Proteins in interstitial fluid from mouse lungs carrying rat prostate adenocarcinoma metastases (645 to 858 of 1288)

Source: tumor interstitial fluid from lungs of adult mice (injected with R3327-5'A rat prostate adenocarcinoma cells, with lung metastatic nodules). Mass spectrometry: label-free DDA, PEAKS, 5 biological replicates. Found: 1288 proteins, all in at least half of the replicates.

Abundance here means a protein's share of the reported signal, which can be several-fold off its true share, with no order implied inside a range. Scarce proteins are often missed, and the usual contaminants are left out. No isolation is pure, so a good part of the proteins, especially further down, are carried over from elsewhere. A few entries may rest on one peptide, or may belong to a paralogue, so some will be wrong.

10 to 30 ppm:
* Ace (Angiotensin-converting enzyme) [usual location: cell membrane and cytoplasm]
* Actn1 (Alpha-actinin-1) [usual location: cytoplasm and cytoskeleton]
* Actr1b (Beta-centractin) [usual location: cytoplasm and cytoskeleton]
* Acyp1 (Acylphosphatase-1)
* Adipoq (Adiponectin) [usual location: secreted]
* Adprs (ADP-ribosylhydrolase ARH3) [usual location: nucleus and cytoplasm]
* Ahcyl2 (Putative adenosylhomocysteinase 3) [usual location: cytoplasm and microsome]
* Aimp1 (Aminoacyl tRNA synthase complex-interacting multifunctional protein 1) [usual location: nucleus and cytoplasm]
* Aimp2 (Aminoacyl tRNA synthase complex-interacting multifunctional protein 2) [usual location: cytoplasm and cytosol]
* Aldh16a1 (Aldehyde dehydrogenase family 16 member A1)
* Ap1b1 (AP-1 complex subunit beta-1) [usual location: cytoplasmic vesicle and clathrin-coated vesicle membrane]
* Apoa2 (Apolipoprotein A-II) [usual location: secreted]
* Apob (Apolipoprotein B-100) [usual location: cytoplasm and secreted]
* Apom (Apolipoprotein M) [usual location: secreted]
* Appl1 (DCC-interacting protein 13-alpha) [usual location: early endosome membrane and nucleus]
* Arcn1 (Coatomer subunit delta) [usual location: cytoplasm and Golgi]
* Arl3 (ADP-ribosylation factor-like protein 3) [usual location: Golgi and cytoplasm]
* Arpc1a (Actin-related protein 2/3 complex subunit 1A) [usual location: cytoplasm and cytoskeleton]
* As3mt (Arsenite methyltransferase) [usual location: cytoplasm and cytosol]
* Atg3 (Ubiquitin-like-conjugating enzyme ATG3) [usual location: cytoplasm]
* Atg7 (Ubiquitin-like modifier-activating enzyme ATG7) [usual location: cytoplasm and preautophagosomal structure]
* Atp6v1g1 (V-type proton ATPase subunit G 1) [usual location: apical cell membrane]
* Atxn10 (Ataxin-10) [usual location: cytoplasm and perinuclear region]
* B2m (Beta-2-microglobulin) [usual location: secreted]
* Bin1 (Myc box-dependent-interacting protein 1) [usual location: nucleus and cytoplasm]
* Btf3l4 (Transcription factor BTF3 homolog 4)
* C4bpa (C4b-binding protein) [usual location: secreted]
* Cab39 (Calcium-binding protein 39) [usual location: cytoplasm]
* Camk1 (Calcium/calmodulin-dependent protein kinase type 1) [usual location: cytoplasm and nucleus]
* Carhsp1 (Calcium-regulated heat stable protein 1) [usual location: cytoplasm and p-body]
* Cfd (Complement factor D) [usual location: secreted]
* Chordc1 (Cysteine and histidine-rich domain-containing protein 1)
* Clec3b (Tetranectin) [usual location: secreted]
* Cnn3 (Calponin-3)
* Comt (Catechol O-methyltransferase) [usual location: cytoplasm and cell membrane]
* Copb1 (Coatomer subunit beta) [usual location: cytoplasm and Golgi]
* Cope (Coatomer subunit epsilon) [usual location: cytoplasm and Golgi]
* Copg1 (Coatomer subunit gamma-1) [usual location: cytoplasm and cytosol]
* Cops5 (COP9 signalosome complex subunit 5) [usual location: cytoplasm and cytosol]
* Cops6 (COP9 signalosome complex subunit 6) [usual location: cytoplasm and nucleus]
* Cops7a (COP9 signalosome complex subunit 7a) [usual location: cytoplasm and nucleus]
* Cops8 (COP9 signalosome complex subunit 8) [usual location: cytoplasm and nucleus]
* Copz1 (Coatomer subunit zeta-1) [usual location: cytoplasm and Golgi]
* Cpne3 (Copine-3) [usual location: nucleus and cytoplasm]
* Cpq (Carboxypeptidase Q) [usual location: endoplasmic reticulum and Golgi]
* Crk (Adapter molecule crk) [usual location: cytoplasm and cell membrane]
* Crym (Ketimine reductase mu-crystallin) [usual location: cytoplasm]
* Csad (Cysteine sulfinic acid decarboxylase)
* Cse1l (Exportin-2) [usual location: cytoplasm and nucleus]
* Ctsb (Cathepsin B) [usual location: lysosome and melanosome]
* Ctsh (Pro-cathepsin H) [usual location: lysosome]
* Cttn (Src substrate cortactin) [usual location: cytoplasm and cytoskeleton]
* Cuta (Protein CutA)
* Cyb5r3 (NADH-cytochrome b5 reductase 3) [usual location: endoplasmic reticulum and mitochondrion]
* Cyfip1 (Cytoplasmic FMR1-interacting protein 1) [usual location: cytoplasm and perinuclear region]
* Ddah2 (Putative hydrolase DDAH2) [usual location: cytoplasm and mitochondrion]
* Ddi2 (Protein DDI1 homolog 2) [usual location: cytoplasm and cytosol]
* Dync1li1 (Cytoplasmic dynein 1 light intermediate chain 1) [usual location: cytoplasm and chromosome]
* Dync1li2 (Cytoplasmic dynein 1 light intermediate chain 2) [usual location: cytoplasm and cytoskeleton]
* Dynll1 (Dynein light chain 1, cytoplasmic) [usual location: cytoplasm and cytoskeleton]
* Efhd2 (EF-hand domain-containing protein D2) [usual location: membrane raft]
* Eif1 (Eukaryotic translation initiation factor 1) [usual location: cytoplasm]
* Eif3b (Eukaryotic translation initiation factor 3 subunit B) [usual location: cytoplasm and stress granule]
* Eif6 (Eukaryotic translation initiation factor 6) [usual location: cytoplasm and nucleus]
* Eloc (Elongin-C) [usual location: nucleus]
* Etf1 (Eukaryotic peptide chain release factor subunit 1) [usual location: cytoplasm]
* Etfa (Electron transfer flavoprotein subunit alpha, mitochondrial) [usual location: mitochondrion]
* Flii (Protein flightless-1 homolog) [usual location: nucleus and cytoplasm]
* Gclm (Glutamate--cysteine ligase regulatory subunit)
* Get3 (ATPase GET3) [usual location: cytoplasm and endoplasmic reticulum]
* Gfus (GDP-L-fucose synthase)
* Gmppa (Mannose-1-phosphate guanylyltransferase regulatory subunit alpha) [usual location: cytoplasm]
* Gmps (GMP synthase [glutamine-hydrolyzing]) [usual location: cytoplasm and cytosol]
* Gpd1l (Glycerol-3-phosphate dehydrogenase 1-like protein) [usual location: cytoplasm]
* Gprc5a (Retinoic acid-induced protein 3) [usual location: cell membrane]
* Gps1 (COP9 signalosome complex subunit 1) [usual location: cytoplasm and nucleus]
* Gpt (Alanine aminotransferase 1) [usual location: cytoplasm]
* Gsk3b (Glycogen synthase kinase-3 beta) [usual location: cytoplasm and nucleus]
* Gstm5 (Glutathione S-transferase Mu 5) [usual location: cytoplasm]
* Gstt2 (Glutathione S-transferase theta-2) [usual location: cytoplasm and cytosol]
* Guk1 (Guanylate kinase) [usual location: photoreceptor inner segment and cytoplasm]
* Hadh (Hydroxyacyl-coenzyme A dehydrogenase, mitochondrial) [usual location: mitochondrion and nucleus]
* Hagh (Hydroxyacylglutathione hydrolase, mitochondrial) [usual location: mitochondrion and cytoplasm]
* Hdhd2 (Haloacid dehalogenase-like hydrolase domain-containing protein 2)
* Hnrnpa2b1 (Heterogeneous nuclear ribonucleoproteins A2/B1) [usual location: nucleus and nucleoplasm]
* Hpgd (15-hydroxyprostaglandin dehydrogenase [NAD(+)]) [usual location: cytoplasm]
* Hsph1 (Heat shock protein 105 kDa) [usual location: cytoplasm and nucleus]
* Huwe1 (E3 ubiquitin-protein ligase HUWE1) [usual location: cytoplasm and nucleus]
* Iars1 (Isoleucine--tRNA ligase, cytoplasmic) [usual location: cytoplasm and cytosol]
* Icam1 (Intercellular adhesion molecule 1) [usual location: membrane]
* Idh2 (Isocitrate dehydrogenase [NADP], mitochondrial) [usual location: mitochondrion]
* Idi1 (Isopentenyl-diphosphate Delta-isomerase 1) [usual location: peroxisome]
* Inpp1 (Inositol polyphosphate 1-phosphatase)
* Ipo9 (Importin-9) [usual location: cytoplasm and nucleus]
* Lifr (Leukemia inhibitory factor receptor) [usual location: cell membrane and secreted]
* Limch1 (LIM and calponin homology domains-containing protein 1) [usual location: cytoplasm and cytoskeleton]
* Lypla1 (Acyl-protein thioesterase 1) [usual location: cytoplasm and cell membrane]
* Macf1 (Microtubule-actin cross-linking factor 1, isoforms 1/2/3/4) [usual location: cytoplasm and cytoskeleton]
* Map2k1 (Dual specificity mitogen-activated protein kinase kinase 1) [usual location: cytoplasm and cytoskeleton]
* Mapk14 (Mitogen-activated protein kinase 14) [usual location: cytoplasm and nucleus]
* Mars1 (Methionine--tRNA ligase, cytoplasmic) [usual location: cytoplasm and cytosol]
* Mat2b (Methionine adenosyltransferase 2 subunit beta)
* Mob1a (MOB kinase activator 1A)
* Mpi (Mannose-6-phosphate isomerase) [usual location: cytoplasm]
* Mpst (3-mercaptopyruvate sulfurtransferase) [usual location: cytoplasm and mitochondrion]
* Mup17 (Major urinary protein 17) [usual location: secreted]
* Mup2 (Major urinary protein 2) [usual location: secreted]
* Mvp (Major vault protein) [usual location: cytoplasm and nucleus]
* Myg1 (MYG1 exonuclease) [usual location: nucleus and nucleoplasm]
* Myl9 (Myosin regulatory light polypeptide 9) [usual location: cytoplasm and cytoskeleton]
* Nagk (N-acetyl-D-glucosamine kinase)
* Ndrg2 (Protein NDRG2) [usual location: cytoplasm and perinuclear region]
* Nedd4 (E3 ubiquitin-protein ligase NEDD4) [usual location: cytoplasm and nucleus]
* Nedd8 (Ubiquitin-like protein NEDD8) [usual location: nucleus]
* Nit1 (Deaminated glutathione amidase) [usual location: mitochondrion and cytoplasm]
* Nit2 (Omega-amidase NIT2) [usual location: cytoplasm]
* Npc2 (NPC intracellular cholesterol transporter 2) [usual location: secreted and endoplasmic reticulum]
* Nqo2 (Ribosyldihydronicotinamide dehydrogenase [quinone]) [usual location: cytoplasm]
* Nudt5 (ADP-sugar pyrophosphatase) [usual location: nucleus]
* Oat (Ornithine aminotransferase, mitochondrial) [usual location: mitochondrion]
* Ostf1 (Osteoclast-stimulating factor 1) [usual location: cytoplasm]
* Pafah1b3 (Platelet-activating factor acetylhydrolase IB subunit alpha1) [usual location: cytoplasm]
* Pdia4 (Protein disulfide-isomerase A4) [usual location: endoplasmic reticulum and melanosome]
* Pdlim1 (PDZ and LIM domain protein 1) [usual location: cytoplasm and cytoskeleton]
* Pdlim5 (PDZ and LIM domain protein 5) [usual location: postsynaptic density and presynapse]
* Pfas (Phosphoribosylformylglycinamidine synthase) [usual location: cytoplasm]
* Pfdn1 (Prefoldin subunit 1)
* Pfdn2 (Prefoldin subunit 2) [usual location: nucleus and cytoplasm]
* Pfdn5 (Prefoldin subunit 5) [usual location: nucleus]
* Pfkm (ATP-dependent 6-phosphofructokinase, muscle type) [usual location: cytoplasm and cell projection]
* Pglyrp2 (N-acetylmuramoyl-L-alanine amidase) [usual location: secreted and membrane]
* Pgp (Glycerol-3-phosphate phosphatase)
* Phpt1 (14 kDa phosphohistidine phosphatase) [usual location: cytoplasm]
* Plpbp (Pyridoxal phosphate homeostasis protein)
* Ppm1f (Protein phosphatase 1F)
* Ppp1ca (Serine/threonine-protein phosphatase PP1-alpha catalytic subunit) [usual location: cytoplasm and nucleus]
* Ppp2r2a (Serine/threonine-protein phosphatase 2A 55 kDa regulatory subunit B alpha isoform)
* Ppp5c (Serine/threonine-protein phosphatase 5) [usual location: nucleus and cytoplasm]
* Ppp6c (Serine/threonine-protein phosphatase 6 catalytic subunit) [usual location: mitochondrion and cytoplasm]
* Prkar1a (cAMP-dependent protein kinase type I-alpha regulatory subunit) [usual location: cell membrane]
* Prps2 (Ribose-phosphate pyrophosphokinase 2)
* Ptgr2 (Prostaglandin reductase 2) [usual location: cytoplasm]
* Ptma (Prothymosin alpha) [usual location: nucleus]
* Pygl (Glycogen phosphorylase, liver form) [usual location: cytoplasm and cytosol]
* Qars1 (Glutamine--tRNA ligase) [usual location: cytoplasm and cytosol]
* Rab11b (Ras-related protein Rab-11B) [usual location: recycling endosome membrane and cytoplasmic vesicle]
* Rab5b (Ras-related protein Rab-5B) [usual location: cell membrane and early endosome membrane]
* Rab6a (Ras-related protein Rab-6A) [usual location: Golgi and cytoplasmic vesicle]
* Rad23b (UV excision repair protein RAD23 homolog B) [usual location: nucleus and cytoplasm]
* Rbm3 (RNA-binding protein 3) [usual location: nucleus and cytoplasm]
* Rdx (Radixin) [usual location: cell membrane and cytoplasm]
* Renbp (N-acylglucosamine 2-epimerase)
* Rhoc (Rho-related GTP-binding protein RhoC) [usual location: cell membrane and cleavage furrow]
* Rida (2-iminobutanoate/2-iminopropanoate deaminase) [usual location: cytoplasm and nucleus]
* Rigi (Antiviral innate immune response receptor RIG-I) [usual location: cytoplasm and cell projection]
* Rpia (Ribose-5-phosphate isomerase)
* Rpl10 (Large ribosomal subunit protein uL16) [usual location: cytoplasm]
* Rpl10a (Large ribosomal subunit protein uL1) [usual location: cytoplasm]
* Rpl11 (Large ribosomal subunit protein uL5) [usual location: nucleus and nucleolus]
* Rpl13a (Large ribosomal subunit protein uL13) [usual location: cytoplasm]
* Rpl15 (Large ribosomal subunit protein eL15) [usual location: cytoplasm]
* Rpl17 (Large ribosomal subunit protein uL22) [usual location: cytoplasm]
* Rpl18a (Large ribosomal subunit protein eL20) [usual location: cytoplasm]
* Rpl21 (Large ribosomal subunit protein eL21) [usual location: cytoplasm and cytosol]
* Rpl22 (Large ribosomal subunit protein eL22) [usual location: cytoplasm]
* Rpl23 (Large ribosomal subunit protein uL14) [usual location: cytoplasm]
* Rpl23a (Large ribosomal subunit protein uL23) [usual location: cytoplasm and nucleus]
* Rpl3 (Large ribosomal subunit protein uL3) [usual location: nucleus and nucleolus]
* Rpl30 (Large ribosomal subunit protein eL30) [usual location: cytoplasm]
* Rps10 (Small ribosomal subunit protein eS10) [usual location: cytoplasm and nucleus]
* Rps11 (Small ribosomal subunit protein uS17) [usual location: cytoplasm and nucleus]
* Rps12 (Small ribosomal subunit protein eS12) [usual location: nucleus and nucleolus]
* Rps14 (Small ribosomal subunit protein uS11) [usual location: cytoplasm and nucleus]
* Rps18 (Small ribosomal subunit protein uS13) [usual location: cytoplasm]
* Rps20 (Small ribosomal subunit protein uS10) [usual location: cytoplasm]
* Rps21 (Small ribosomal subunit protein eS21) [usual location: cytoplasm and cytosol]
* Rps26 (Small ribosomal subunit protein eS26) [usual location: cytoplasm and cytosol]
* Rps3a (Small ribosomal subunit protein eS1) [usual location: cytoplasm and nucleus]
* Rps6ka3 (Ribosomal protein S6 kinase alpha-3) [usual location: nucleus and cytoplasm]
* Rps7 (Small ribosomal subunit protein eS7) [usual location: cytoplasm and cytoskeleton]
* Scrn1 (Secernin-1) [usual location: cytoplasm]
* Sec14l4 (SEC14-like protein 4)
* Septin4 (Septin-4) [usual location: cytoplasm and cell projection]
* Serpina10 (Protein Z-dependent protease inhibitor) [usual location: secreted]
* Serpina3m (Serine protease inhibitor A3M) [usual location: secreted]
* Serpina7 (Thyroxine-binding globulin) [usual location: secreted]
* Skp1 (S-phase kinase-associated protein 1)
* Snx3 (Sorting nexin-3) [usual location: early endosome and cytoplasmic vesicle]
* Sptbn1 (Spectrin beta chain, non-erythrocytic 1) [usual location: cytoplasm and cytoskeleton]
* Stard10 (START domain-containing protein 10) [usual location: cell projection and cilium]
* Sugt1 (Protein SGT1 homolog) [usual location: cytoplasm and nucleus]
* Sumo2 (Small ubiquitin-related modifier 2) [usual location: nucleus and pml body]
* Swap70 (Switch-associated protein 70) [usual location: cytoplasm and cell membrane]
* Syncrip (Heterogeneous nuclear ribonucleoprotein Q) [usual location: nucleus and nucleoplasm]
* Thop1 (Thimet oligopeptidase) [usual location: cytoplasm]
* Tns3 (Tensin-3) [usual location: cell junction and focal adhesion]
* Tpd52 (Tumor protein D52)
* Tpp2 (Tripeptidyl-peptidase 2) [usual location: cytoplasm and nucleus]
* Trappc3 (Trafficking protein particle complex subunit 3) [usual location: Golgi and endoplasmic reticulum]
* Trim16 (Tripartite motif-containing protein 16) [usual location: cytoplasm]
* Trim28 (Transcription intermediary factor 1-beta) [usual location: nucleus]
* Ttll12 (Tubulin--tyrosine ligase-like protein 12) [usual location: cytoplasm and midbody]
* Tubal3 (Tubulin alpha chain-like 3) [usual location: cytoplasm and cytoskeleton]
* Twf2 (Twinfilin-2) [usual location: cytoplasm and cytoskeleton]
* Ube2k (Ubiquitin-conjugating enzyme E2 K) [usual location: cytoplasm]
* Ube2m (NEDD8-conjugating enzyme Ubc12)
* Ube2v1 (Ubiquitin-conjugating enzyme E2 variant 1) [usual location: nucleus]
* Ube2v2 (Ubiquitin-conjugating enzyme E2 variant 2)
* Vps29 (Vacuolar protein sorting-associated protein 29) [usual location: cytoplasm and membrane]
* Ykt6 (Synaptobrevin homolog YKT6) [usual location: cytoplasm and cytosol]

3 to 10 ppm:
* Impdh2 (Inosine-5'-monophosphate dehydrogenase 2) [usual location: cytoplasm and nucleus]
* L3hypdh (Trans-L-3-hydroxyproline dehydratase)
* Pcmt1 (Protein-L-isoaspartate(D-aspartate) O-methyltransferase) [usual location: cytoplasm and cytosol]
* Thbs1 (Thrombospondin-1) [usual location: secreted and cell surface]